**RNA-binding protein, putative (PF3D7_0929200) in Plasmodium falciparum [C0H570]**

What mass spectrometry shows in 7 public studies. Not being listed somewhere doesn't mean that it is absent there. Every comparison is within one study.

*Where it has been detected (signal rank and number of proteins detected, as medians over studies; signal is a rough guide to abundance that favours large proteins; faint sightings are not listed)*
gametocytes: #160 of 4300 (1 study)
cultured cells: #300 of 3800 (2 studies, 280 to 330)
asexual blood stage (Plasmodium falciparum with Homo sapiens): #600 of 5900 (1 study)
cultured cells (Plasmodium falciparum with Homo sapiens): #840 of 2500 (1 study)
stage V gametocytes: #830 of 2300 (1 study)

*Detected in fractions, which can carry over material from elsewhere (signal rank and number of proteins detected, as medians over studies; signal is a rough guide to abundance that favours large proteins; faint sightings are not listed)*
gametocytes, 45-60% sucrose fraction: #260 of 1700 (1 study)

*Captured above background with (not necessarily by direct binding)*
Md1-TurboID with biotin vs untagged wild type [streptavidin pull-downs from Plasmodium falciparum NF54 gametocytes]: 3.4x (n=3)